# COPS7A, COP9 signalosome complex subunit 7a, Homo sapiens [Q9UBW8] (entries 1 to 237 of 713)

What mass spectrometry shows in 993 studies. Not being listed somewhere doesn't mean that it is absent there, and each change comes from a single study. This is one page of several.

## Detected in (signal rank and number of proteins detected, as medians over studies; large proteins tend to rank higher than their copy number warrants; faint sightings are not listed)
- NLF cells: rank 390 of 3600 (1 study)
- QH cells: rank 500 of 3500 (1 study)
- NBL-S cells: rank 600 of 3900 (1 study)
- OE33 cells: rank 590 of 3700 (1 study)
- aortic smooth muscle cells: rank 890 of 5300 (1 study)
- gingival fibroblasts (Homo sapiens with Human alphaherpesvirus 1): rank 890 of 5200 (1 study)
- patient-derived tumoroids: rank 1000 of 6600 (1 study)
- Purkinje cells: rank 800 of 3400 (1 study)
- blood: rank 690 of 2200 (2 studies, 630 to 740)
- SK-MEL-239 cells: rank 1000 of 4700 (1 study)
- red blood cells: rank 420 of 800 (4 studies, 310 to 600)
- substantia nigra: rank 1100 of 4800 (3 studies, 950 to 1400)
- skeletal muscle myotubes: rank 940 of 3400 (2 studies, 800 to 1100)
- IMR-90 cells: rank 1400 of 7500 (1 study)
- temporal cortex: rank 1100 of 4800 (2 studies, 920 to 1300)
- jejunal enteroids: rank 1300 of 6700 (1 study)
- retina: rank 1000 of 4100 (2 studies, 930 to 1200)
- LNCaP AI cells: rank 1300 of 6700 (1 study)
- CD8+ CAR-T cells: rank 1300 of 6400 (1 study)
- LX-2 cells: rank 1400 of 7300 (2 studies, 1200 to 1600)
- skin dermal-epidermal junction: rank 520 of 920 (1 study)
- prefrontal cortex: rank 1200 of 5100 (2 studies, 820 to 1700)
- soleus muscle: rank 1200 of 4700 (2 studies, 1000 to 1400)
- skeletal muscle fibers: rank 780 of 2000 (4 studies, 760 to 980)
- pheochromocytoma cells: rank 1100 of 3600 (1 study)
- GSC456 glioblastoma stem cells: rank 1600 of 7000 (1 study)
- reticulocytes: rank 640 of 1200 (1 study)
- Flp-In 293 cells: rank 1700 of 7700 (1 study)
- interventricular septum: rank 1400 of 5400 (1 study)
- pancreas: rank 1400 of 5400 (4 studies, 800 to 2000)
- intestine: rank 970 of 2600 (1 study)
- bone marrow reticulocytes: rank 800 of 1700 (1 study)
- dental pulp stem cells: rank 1300 of 4400 (1 study)
- HFF-1 cells: rank 1300 of 4700 (4 studies, 840 to 1700)
- SU-DIPGXIII cells: rank 1000 of 2600 (1 study)
- dentate gyrus: rank 1400 of 4900 (1 study)
- heart left ventricle: rank 1500 of 5500 (3 studies, 1400 to 2100)
- cartilage chondrocytes: rank 1100 of 3100 (1 study)
- tear fluid: rank 1100 of 3200 (2 studies, 280 to 2000)
- stem cell-derived cardiomyocyte aggregates: rank 1300 of 4000 (1 study)
- mesangial cells: rank 1700 of 6800 (1 study)
- 293T cells (Homo sapiens with Severe acute respiratory syndrome coronavirus 2): rank 1800 of 7600 (1 study)
- parietal cortex: rank 1200 of 3700 (1 study)
- synovial membrane: rank 1700 of 7000 (1 study)
- perirhinal cortex: rank 1400 of 4900 (1 study)
- HEK293 Flp-In cells: rank 1900 of 8400 (1 study)
- hippocampal graft (Homo sapiens with Mus musculus): rank 1800 of 7600 (1 study)
- Merkel cell carcinoma xenograft tumor (Homo sapiens with Mus musculus): rank 2100 of 11000 (1 study)
- liver sinusoidal endothelial cells: rank 1700 of 6800 (1 study)
- lung microvascular endothelial cells: rank 1400 of 4600 (1 study)
- skeletal muscle: rank 1100 of 2700 (11 studies, middle half 940 to 1400)
- 293T cells: rank 1800 of 7600 (1 study)
- 1321N1 cells: rank 2200 of 11000 (1 study)
- entorhinal cortex: rank 1500 of 4800 (1 study)
- cultured cancer cells: rank 1900 of 8300 (1 study)
- SW620 cells: rank 1700 of 6500 (5 studies, 1500 to 3200)
- medulla oblongata: rank 1100 of 2900 (1 study)
- midbrain organoids: rank 1400 of 4400 (2 studies, 560 to 2200)
- EA.hy926 cells: rank 1900 of 7900 (2 studies, 1700 to 2100)
- SCC61 cells: rank 1200 of 3300 (1 study)
- hTERT RPE-1 cells: rank 1800 of 7100 (3 studies, 700 to 3100)
- MCF10A cells: rank 1800 of 6800 (6 studies, 1500 to 3800)
- skull bone marrow: rank 1400 of 4300 (1 study)
- LNCaP cells: rank 1700 of 6000 (7 studies, 1300 to 2100)
- left atrium: rank 1600 of 5300 (1 study)
- left ventricle myocardium: rank 1100 of 2700 (2 studies, 850 to 1400)
- jejunal enterocytes: rank 1700 of 6200 (1 study)
- LN-18 cells: rank 1000 of 2300 (1 study)
- pancreatic neuroendocrine neoplasm: rank 1800 of 7000 (1 study)
- HFF-1 cells (Homo sapiens with Monkeypox virus): rank 1200 of 3000 (1 study)
- KM12C cells: rank 1800 of 6800 (1 study)
- foreskin fibroblasts: rank 1500 of 4900 (2 studies, 1300 to 1700)
- brain: rank 1500 of 4700 (5 studies, 800 to 3400)
- NCI-H23 cells: rank 1700 of 6100 (2 studies)
- right atrium: rank 1600 of 5200 (2 studies, 1500 to 1700)
- HEK293A cells: rank 1500 of 4400 (1 study)
- temporal lobe: rank 1300 of 3800 (1 study)
- adipocytes: rank 1400 of 3700 (2 studies, 1300 to 1400)
- RPE1 cells: rank 1500 of 4600 (3 studies, 930 to 3600)
- skin fibroblasts: rank 1400 of 4100 (9 studies, middle half 1400 to 1800)
- SK-N-SH cells (Homo sapiens with Severe acute respiratory syndrome coronavirus 2): rank 1500 of 4600 (1 study)
- BxPC-3 cells: rank 1300 of 3400 (2 studies)
- occipital cortex: rank 1400 of 3800 (1 study)
- Ishikawa cells: rank 1800 of 6800 (1 study)
- myocardium: rank 1200 of 2800 (1 study)
- iPSC-derived dopaminergic neurons: rank 2100 of 8800 (1 study)
- endothelial colony forming cells: rank 2100 of 8300 (1 study)
- frontal cortex: rank 1400 of 3900 (4 studies, 860 to 2100)
- right ventricle myocardium: rank 1200 of 2600 (1 study)
- BT-20 cells: rank 1800 of 6000 (2 studies, 1200 to 2300)
- BEAS-2B cells: rank 1600 of 5100 (2 studies, 1600 to 1700)
- MFM223 and MDA-MB-231 cells: rank 1900 of 6900 (1 study)
- RKO cells: rank 1700 of 5600 (8 studies, middle half 1600 to 2000)
- cholangiocytes: rank 2000 of 7500 (1 study)
- brain endothelial cells: rank 2100 of 8500 (1 study)
- kidney endothelial cells: rank 2100 of 8500 (1 study)
- LPS141 cells: rank 1900 of 6600 (1 study)
- bone marrow mesenchymal stem cells: rank 1500 of 4000 (3 studies, 1100 to 3100)
- KM12SM cells: rank 1900 of 6700 (1 study)
- olfactory bulb: rank 1200 of 2700 (1 study)
- meningioma: rank 1100 of 2100 (1 study)
- epidermis: rank 1200 of 2600 (1 study)
- adrenal gland: rank 1900 of 6300 (3 studies, 1600 to 2200)
- cardiac endothelial cells: rank 2200 of 8400 (1 study)
- cerebral cortex: rank 1700 of 5500 (5 studies, 1500 to 2800)
- placenta barrier model: rank 2000 of 7000 (1 study)
- differentiated neural progenitor cells: rank 1800 of 5900 (1 study)
- liver endothelial cells: rank 2200 of 8400 (1 study)
- iris: rank 1300 of 2800 (1 study)
- glioblastoma tumor: rank 1300 of 3100 (1 study)
- blood outgrowth endothelial cells: rank 2200 of 8300 (1 study)
- olfactory neuroepithelial cells: rank 1300 of 2900 (1 study)
- lung endothelial cells: rank 2200 of 8500 (1 study)
- CA1 region of hippocampus: rank 1800 of 5300 (1 study)
- RERF-LC-KJ cells: rank 1400 of 3300 (1 study)
- fibroblasts: rank 2000 of 6800 (5 studies, 1500 to 4400)
- H4 neuroglioma cells: rank 1400 of 3500 (1 study)
- glioma stem cells: rank 2000 of 7000 (3 studies, 1300 to 2500)
- choroid plexus organoids: rank 1900 of 6300 (1 study)
- pancreatic islets: rank 1700 of 4700 (3 studies, 1500 to 2400)
- heart: rank 1300 of 2800 (5 studies, 1100 to 2400)
- bone marrow mesenchymal progenitor cells: rank 1400 of 3500 (1 study)
- prostate: rank 1700 of 4700 (2 studies, 1600 to 1800)
- myoblasts (Homo sapiens with Zika virus): rank 1400 of 3300 (1 study)
- dermal fibroblasts: rank 1900 of 5700 (9 studies, middle half 1600 to 2000)
- iPSC-derived midbrain progenitor cells: rank 2000 of 6700 (1 study)
- right atrial appendage: rank 1600 of 3900 (1 study)
- coronary artery smooth muscle cells: rank 1500 of 3600 (2 studies, 1200 to 1800)
- medulloblastoma tumor: rank 2300 of 8300 (1 study)
- valve interstitial cells: rank 2200 of 7600 (1 study)
- induced neurons: rank 2200 of 7600 (3 studies, 2200 to 3000)
- articular chondrocytes: rank 2100 of 7200 (1 study)
- myoblasts: rank 1500 of 3400 (1 study)
- NCI-H1975 cells: rank 2300 of 7900 (1 study)
- U-87 MG cells: rank 1800 of 5200 (4 studies, 1600 to 2800)
- glioblastoma stem cells: rank 1500 of 3400 (1 study)
- coronary artery endothelial cells: rank 1600 of 3900 (2 studies, 1500 to 1700)
- glioblastoma cells: rank 2000 of 6400 (5 studies, 1700 to 2700)
- jejunal mucosa: rank 2100 of 6400 (1 study)
- exocrine pancreas: rank 2000 of 5800 (2 studies, 1900 to 2000)
- HLE-B3 cells: rank 1800 of 4600 (1 study)
- dorsolateral prefrontal cortex: rank 1400 of 2800 (1 study)
- lymphoma cell lines: rank 2500 of 9100 (1 study)
- hippocampus: rank 1700 of 4500 (4 studies, 1200 to 2200)
- TT cells: rank 2300 of 8100 (1 study)
- sensorimotor cortex: rank 1500 of 3200 (1 study)
- brain microvascular endothelial cells: rank 1800 of 4900 (5 studies, 1500 to 2200)
- epidermis of skin equivalent: rank 1600 of 3700 (1 study)
- PC-3 cells: rank 2200 of 6900 (7 studies, 1700 to 2900)
- melanoma: rank 2200 of 7300 (3 studies, 1100 to 3200)
- breast tumor: rank 1800 of 4500 (4 studies, 900 to 2100)
- hepatic stellate cells: rank 2100 of 6400 (1 study)
- NB1 cells: rank 2400 of 8300 (2 studies, 2100 to 2700)
- left ventricle: rank 1900 of 5000 (5 studies, 1500 to 2600)
- A549-hACE2 cells (Homo sapiens with Severe acute respiratory syndrome coronavirus 2): rank 2200 of 6700 (1 study)
- SU.86.86 cells: rank 2400 of 7900 (1 study)
- OECM-1 cells: rank 2200 of 6700 (1 study)
- meibomian gland carcinoma cells: rank 1600 of 3800 (1 study)
- SW1463 cells: rank 2500 of 8600 (1 study)
- MCF-7 cells: rank 2000 of 5400 (23 studies, middle half 1700 to 2900)
- Huh7 cells (Homo sapiens with Severe acute respiratory syndrome coronavirus 2): rank 2300 of 7600 (1 study)
- HCC1937 cells: rank 1700 of 4100 (1 study)
- aortic endothelial cells: rank 2100 of 6100 (2 studies, 2000 to 2200)
- A549-hACE2 cells: rank 2200 of 6700 (1 study)
- SUM159PT cells: rank 2100 of 6000 (4 studies, 950 to 3300)
- 22Rv1 cells: rank 2000 of 5600 (6 studies, 1400 to 2800)
- HT-1080 cells: rank 1900 of 5000 (5 studies, 1300 to 2200)
- AGS cells: rank 1900 of 5300 (3 studies, 1800 to 1900)
- EBC-1 cells: rank 2300 of 7100 (1 study)
- kidney tubulointerstitium: rank 2200 of 6800 (1 study)
- NCI-H1650 cells: rank 1600 of 3300 (1 study)
- A549-ACE2 cells (Homo sapiens with Severe acute respiratory syndrome-related coronavirus): rank 2000 of 5700 (1 study)
- LS1034 cells: rank 2400 of 7900 (1 study)
- HCT-15 cells: rank 2000 of 5400 (1 study)
- OE19 cells: rank 1600 of 3200 (1 study)
- urothelial tumor cells: rank 1700 of 3700 (1 study)
- DLD-1 cells: rank 1900 of 4600 (7 studies, 1700 to 2500)
- middle temporal gyrus: rank 1600 of 3200 (1 study)
- SQ20B cells: rank 1600 of 3200 (1 study)
- HFE cells: rank 1100 of 1700 (1 study)
- SaOS-2 cells: rank 2000 of 5400 (2 studies, 1500 to 2500)
- trophectoderm stem cells: rank 1500 of 3000 (1 study)
- VCaP cells: rank 2200 of 6300 (2 studies, 1800 to 2500)
- JHOC-5 cells: rank 2300 of 6900 (2 studies, 2100 to 2500)
- HMEC-1 cells: rank 1600 of 3300 (1 study)
- SW480 cells: rank 2300 of 6700 (8 studies, middle half 2000 to 2700)
- A431 cells: rank 2500 of 7900 (3 studies, 1100 to 3200)
- amygdala: rank 1200 of 1700 (1 study)
- H1299 cells: rank 2400 of 7300 (3 studies)
- high-grade glioma: rank 1600 of 3500 (2 studies, 1300 to 2000)
- K029A cells: rank 2300 of 6600 (1 study)
- 786-O cells: rank 1100 of 1600 (1 study)
- SK-N-BE(2) cells: rank 2300 of 6800 (2 studies, 1700 to 2900)
- ABC-1 cells: rank 1600 of 3300 (1 study)
- temporal artery: rank 1800 of 4200 (1 study)
- T24 cells: rank 2500 of 7700 (2 studies, 1900 to 3000)
- HUVEC: rank 2200 of 6300 (6 studies, 1400 to 2800)
- synovial fibroblasts: rank 2200 of 6000 (1 study)
- ovary: rank 1700 of 3600 (2 studies, 1400 to 2000)
- WM239A cells: rank 2400 of 7200 (1 study)
- HGEK-16 gingival keratinocytes (Homo sapiens with Aggregatibacter aphrophilus): rank 1600 of 3300 (1 study)
- HAP1 cells: rank 2400 of 7100 (11 studies, middle half 2300 to 3300)
- mesenchymal stem cells: rank 2000 of 4800 (4 studies, 1700 to 2300)
- H226 cells: rank 1600 of 3100 (1 study)
- lung adenocarcinoma cells: rank 2400 of 7100 (2 studies, 1900 to 2900)
- bone marrow stromal stem cells: rank 1700 of 3700 (1 study)
- exocrine pancreas parenchyma: rank 2200 of 5900 (1 study)
- liver spheroids: rank 2200 of 5900 (1 study)
- T-REx-293 cells: rank 2400 of 7100 (2 studies, 1800 to 2900)
- SK-BR-3 cells: rank 1900 of 4500 (2 studies, 1500 to 2400)
- SCC13 cells: rank 1900 of 4400 (1 study)
- 1BR3-hTERT cells: rank 2500 of 7400 (1 study)
- MDA-MB-415 cells: rank 1800 of 4000 (1 study)
- MDA-MB-231 cells: rank 2000 of 4900 (27 studies, middle half 1800 to 2600)
- iPSC-derived midbrain dopaminergic neurons: rank 2400 of 6800 (2 studies, 2100 to 2600)
- neuroepithelial stem cells: rank 1600 of 3200 (1 study)
- HGEK-16 gingival keratinocytes: rank 1600 of 3100 (1 study)
- cerebellum: rank 1800 of 3700 (5 studies, 1600 to 2200)
- pericytes: rank 2300 of 6500 (1 study)
- kidney: rank 1800 of 3900 (5 studies, 1100 to 2500)
- Caki-1 cells: rank 1400 of 2200 (1 study)
- cancer-associated fibroblasts: rank 2400 of 6700 (2 studies, 1900 to 2800)
- cardiac fibroblasts: rank 1600 of 3200 (2 studies, 1500 to 1800)
- anterior lens capsule: rank 2100 of 5500 (1 study)
- HEK293 cells: rank 2300 of 6100 (43 studies, middle half 1800 to 2700)
- GAMG cells: rank 2400 of 7000 (2 studies, 2200 to 2600)
- JSQ-3 cells: rank 1700 of 3300 (1 study)
- myotubes: rank 1500 of 2500 (3 studies, 1300 to 2400)
- granulosa cells: rank 2000 of 4600 (3 studies, 1500 to 2000)
- A1847 cells: rank 1900 of 4400 (1 study)
- HFFF2 cells: rank 2400 of 6700 (1 study)
- HCT116 cells: rank 2200 of 5700 (29 studies, middle half 1900 to 2400)
- cardiac organoids: rank 2100 of 5200 (2 studies, 2000 to 2200)
- BLM cells: rank 2600 of 7700 (1 study)
- ChiPS4 cells: rank 1800 of 3900 (1 study)
- pericytes (Homo sapiens with Severe acute respiratory syndrome coronavirus 2): rank 2400 of 6500 (1 study)
- HGEK-16 gingival keratinocytes (Homo sapiens with Aggregatibacter aphrophilus with Aggregatibacter actinomycetemcomitans): rank 1700 of 3300 (1 study)